Bos taurus Elongator complex protein 2 (ELP2)

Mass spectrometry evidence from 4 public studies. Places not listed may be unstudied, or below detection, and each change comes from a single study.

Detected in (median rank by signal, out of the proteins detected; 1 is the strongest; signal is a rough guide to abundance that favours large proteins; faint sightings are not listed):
kidney	no. 3000 of 5200 (1 study)
testis	no. 2800 of 4400 (1 study)
arcuate nucleus	no. 2800 of 4300 (1 study)

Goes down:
conventional differentiation medium vs undifferentiated myoblasts in myoblast medium, in primary bovine myoblast lines derived from skeletal muscle and expanded in culture: 1.6× (n=2)